## Gap junction protein (GJA1) in Macaca mulatta

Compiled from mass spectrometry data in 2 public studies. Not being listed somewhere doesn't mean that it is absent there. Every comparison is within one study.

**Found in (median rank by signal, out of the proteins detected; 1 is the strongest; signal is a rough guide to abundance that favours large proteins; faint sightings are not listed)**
- entorhinal cortex; rank 610 of 1300 (1 study)
- dorsolateral prefrontal cortex; rank 630 of 1100 (1 study)
- primary visual cortex; rank 700 of 1200 (1 study)

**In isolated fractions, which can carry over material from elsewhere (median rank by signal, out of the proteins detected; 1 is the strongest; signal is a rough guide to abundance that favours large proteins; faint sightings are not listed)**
- prefrontal cortex, heat-stable fraction; rank 360 of 1200 (1 study)